== Regulator of telomere elongation helicase 1 (RTEL1), Homo sapiens [Q9NZ71] ==

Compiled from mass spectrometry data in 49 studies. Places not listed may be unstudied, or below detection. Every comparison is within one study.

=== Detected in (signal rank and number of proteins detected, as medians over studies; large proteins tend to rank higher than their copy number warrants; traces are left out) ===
• skull bone marrow | rank 170 of 4300 (1 study)
• vertebra bone marrow | rank 300 of 5400 (1 study)
• COR-L24 cells | rank 440 of 8500 (1 study)
• skull | rank 470 of 5100 (1 study)
• pelvis bone marrow | rank 500 of 5500 (1 study)
• vertebra | rank 840 of 5700 (1 study)
• NCI-H929 cells | rank 2500 of 8500 (1 study)
• KYSE-270 cells | rank 2900 of 8300 (1 study)
• JJN-3 cells | rank 3200 of 8400 (1 study)
• pelvis | rank 2600 of 5400 (1 study)
• SU.86.86 cells | rank 3600 of 7900 (1 study)
• blastocyst | rank 3300 of 5800 (1 study)
• LS1034 cells | rank 4000 of 7900 (1 study)
• MOLT-4 cells | rank 3300 of 5000 (1 study)
• MDA-MB-231 cells | rank 4600 of 9300 (2 studies, 3300 to 5800)
• HT-29 cells | rank 3900 of 6800 (1 study)
• HEK293T cells | rank 4100 of 7100 (2 studies, 3500 to 4600)
• D283 Med cells | rank 4900 of 9600 (1 study)
• trophectoderm-like cells | rank 4700 of 8600 (1 study)
• RC-K8 cells | rank 4800 of 7800 (1 study)
• cultured breast cell line | rank 4600 of 6900 (1 study)
• Ramos cells | rank 4600 of 6800 (1 study)
• Jurkat cells | rank 4900 of 7700 (1 study)
• MM.1S cells | rank 5100 of 8300 (1 study)
• PC-3 cells | rank 5100 of 8300 (2 studies, 4900 to 5300)
• induced pluripotent stem cells | rank 5000 of 7600 (2 studies, 4700 to 5300)
• HCT116 cells | rank 5700 of 9900 (2 studies, 5100 to 6300)
• HEK293 cells | rank 5400 of 8700 (4 studies, 4600 to 6600)
• SK-MEL-28 cells | rank 6100 of 11000 (1 study)
• iPSC-derived cardiomyocytes | rank 6200 of 11000 (1 study)
• T-ALL cells | rank 5200 of 7500 (1 study)
• A549 cells (Homo sapiens with Influenza A virus) | rank 5600 of 8600 (1 study)
• Merkel cell carcinoma xenograft tumor (Homo sapiens with Mus musculus) | rank 6500 of 11000 (1 study)
• A375 cells | rank 6200 of 9000 (1 study)
• NCI-H660 cells | rank 6500 of 9500 (1 study)
• 1321N1 cells | rank 7000 of 11000 (1 study)
• Huh7 cells | rank 7100 of 11000 (1 study)
• LS180 cells | rank 7200 of 11000 (1 study)

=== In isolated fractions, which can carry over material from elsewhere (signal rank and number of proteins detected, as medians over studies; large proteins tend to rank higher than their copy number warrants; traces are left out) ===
• HEK293T cells, REEP5-positive ER membrane vesicles | rank 540 of 3700 (1 study)

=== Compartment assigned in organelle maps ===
• cytosol (UniProt gives nucleus) | HEK293 cells

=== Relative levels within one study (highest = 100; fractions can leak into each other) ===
• HCC2157 cells 100, MDA-MB-453 cells 82, BT-549 cells 62, MDA-MB-231 cells 60, down to HCC1937 cells 38
• COR-L24 cells 100, KYSE-270 cells 9, SU.86.86 cells 6
• fractions of HEK293T cells: REEP5-positive ER membrane vesicles 100, microsomes 8, whole 6

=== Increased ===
• FACS-sorted erythroid cells from in vitro differentiation of human CD34+ hematopoietic stem and progenitor cells; late basophilic stage vs proerythroblast/early basophilic stage: 3.1x (n=4)
• FACS-sorted erythroid cells from in vitro differentiation of human CD34+ hematopoietic stem and progenitor cells; polychromatophilic stage vs late basophilic stage: 3.5x (n=4)
• FACS-sorted erythroid cells from in vitro differentiation of human CD34+ hematopoietic stem and progenitor cells; orthochromatic stage vs polychromatophilic stage: 5.9x (n=4)
• human OCI-Ly18 diffuse large B cell lymphoma cells; EZH2 inhibitor vs DMSO: 1.7x (n=4)

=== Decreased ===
• human A431 epidermoid carcinoma cells; gefitinib (48 h) vs untreated, both with control siRNA: 1.3x (n=3)
• human A431 epidermoid carcinoma cells; gefitinib (48 h) vs untreated, both with BCL6 siRNA: 1.3x (n=3)
• cultured human cells; covalent PIN1 inhibitor CL41 vs DMSO: 2.2x (n=2)
• cultured human cells; covalent PIN1 inhibitor CL71 vs DMSO: 1.9x (n=2)
• embryoid bodies differentiated from human HS980 embryonic stem cells vs human HS980 embryonic stem cells; embryoid body differentiation vs undifferentiated stem cells: 1.4x (n=3)
• human HCT-116 colon cancer cells; CB093 (24 h) vs DMSO: 1.5x (n=4)
• human HCT116 cells with auxin-inducible degron-tagged UPF1; auxin-induced UPF1 depletion (24 h) vs DMSO: 1.5x (n=4)
• proliferative early-passage human IMR90 lung fibroblasts; DMAG-17 (3 days) vs untreated: quantified only in untreated (n=3)
• proliferative early-passage human IMR90 lung fibroblasts; serum starvation (0.01% FBS, 1 day) vs complete medium: quantified only in untreated (n=3)
• induced hepatocytes differentiated from human iPSCs in culture vs human induced pluripotent stem cells; induced hepatocytes vs iPSCs, both control: quantified only in iPSC control (n=5)
• human iPSC-derived cells carrying doxycycline-inducible NGN2, cultured feeder-free; day 7 of neuronal induction vs undifferentiated iPSCs: quantified only in iPSC (n=3)
• human iPSC-derived cells carrying doxycycline-inducible NGN2, cultured feeder-free; day 14 of neuronal induction vs undifferentiated iPSCs: quantified only in iPSC (n=3)
• human KOLF2.1J iPSCs differentiated into neurons in culture; day 3 of neuronal differentiation vs undifferentiated iPSCs: 1.9x (n=5)
• human KOLF2.1J iPSCs differentiated into neurons in culture; day 7 of neuronal differentiation vs undifferentiated iPSCs: 9.3x (n=5)
• human KOLF2.1J iPSCs differentiated into neurons in culture; day 10 of neuronal differentiation vs undifferentiated iPSCs: 8.7x (n=5)
• human K029A melanoma cells; chronic BRAF-inhibitor resistant vs parental, both DMSO-treated: 1.6x (n=3)
• human MCF7 breast cancer cells; long-term estrogen-deprived (LTED) vs parental, both serum-starved and unstimulated: 2.5x (n=3)
• human MCF7 breast cancer cells; tamoxifen-resistant (TAMR) vs parental, both serum-starved and unstimulated: 2.4x (n=3)
• human MCF7 breast cancer cells; long-term estrogen-deprived (LTED) cells in their own estrogen-free medium vs parental cells in normal medium: 1.7x (n=3)
• human PaTu-8902 pancreatic cancer cells; 5 uM brequinar (24 h) vs DMSO: 1.6x (n=3)
• human PaTu-8988T pancreatic cancer cells; 5 uM brequinar (24 h) vs DMSO: 1.4x (n=3)
• human PC3 cells; compound T (48 h) vs DMSO: 4.9x (n=3)
• human RC-K8 lymphoma cell clones; ZNF217 knockout vs wild type: 1.8x (n=4)

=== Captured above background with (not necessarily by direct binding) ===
• anti-FLAG pull-downs from human Flp-In T-REx HEK293 cells inducibly expressing V5-FLAG-tagged GCase or empty vector; wild-type GCase pull-down vs empty vector control: quantified only in WT GCase (n=2)
• anti-FLAG pull-downs from human Flp-In T-REx HEK293 cells inducibly expressing V5-FLAG-tagged GCase or empty vector; E326K GCase pull-down vs empty vector control: quantified only in E326K GCase (n=2)
• anti-FLAG pull-downs from human Flp-In T-REx HEK293 cells inducibly expressing V5-FLAG-tagged GCase or empty vector; L444P GCase pull-down vs empty vector control: quantified only in L444P GCase (n=2)
• streptavidin pull-downs from human HEK293T (Flp-In T-REx 293) cells with tetracycline-induced expression of the biotin ligase BirA*, grown with biotin; PSMA4-BirA* pull-down vs BirA* alone: 3.3x (n=4)

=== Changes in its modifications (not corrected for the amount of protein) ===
• S303 phosphorylation (Q9NZ71): human BT-474 cells; 10% serum (10 min) vs untreated: 5.3x lower (n=4)
• S779 phosphorylation (Q9NZ71): human BT-474 cells; 10% serum (10 min) vs untreated: 1.7x higher (n=4)
• S779 phosphorylation (Q9NZ71): human DLD-1 cells; 10% serum (10 min) vs untreated: 2.8x higher (n=4)
• S779 phosphorylation (Q9NZ71): human NCI-H358 lung cancer cells; MRTX1257 (24 h) vs DMSO: 1.4x lower (n=4)
• S779 phosphorylation (Q9NZ71): human ML-1 cells; 10% serum (10 min) vs untreated: 2.4x higher (n=4)
• S791 phosphorylation (Q9NZ71): human BT-474 cells; 10% serum (10 min) vs untreated: 4.2x lower (n=4)
• S806 phosphorylation (Q9NZ71): human NCI-H358 lung cancer cells; MRTX1257 (72 h) vs DMSO: 1.6x lower (n=4)
• S806 phosphorylation (Q9NZ71): human MIA PaCa-2 pancreatic cancer cells; MRTX1257 (24 h) vs DMSO: 1.8x higher (n=4)
• S882 phosphorylation (Q9NZ71): human BT-474 cells; 10% serum (10 min) vs untreated: 5.4x higher (n=4)
• S882 phosphorylation (Q9NZ71): human DLD-1 cells; 10% serum (10 min) vs untreated: 12x higher (n=4)
• S882 phosphorylation (Q9NZ71): human HaCaT cells; 10% serum (10 min) vs untreated: 5.2x higher (n=4)
• S882 phosphorylation (Q9NZ71): human ML-1 cells; 10% serum (10 min) vs untreated: 16x higher (n=4)